ZMO0448 – Cell wall hydrolase SleB in Zymomonas mobilis [Q5NQD3]

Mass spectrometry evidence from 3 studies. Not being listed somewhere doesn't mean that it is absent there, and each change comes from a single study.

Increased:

  Zymomonas mobilis ZM4 cells grown in rich medium with glucose | aerobic vs anaerobic growth, rich medium, growth phase | quantified only in RMG aerobic growth (n=3)

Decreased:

  Zymomonas mobilis ZM4 cultures in minimal glucose medium | oxygen exposure for 60 min vs anaerobic time zero | 1.7× (n=3)
  Zymomonas mobilis ZM4 cultures in minimal glucose medium | oxygen exposure for 120 min vs anaerobic time zero | 2.2× (n=3)
  anaerobic minimal-medium cultures of Zymomonas mobilis ZM4 grown on glucose | ammonium-limited shift to N2 fixation (2 h) vs ammonium-replete control at 2 h | 2× (n=2)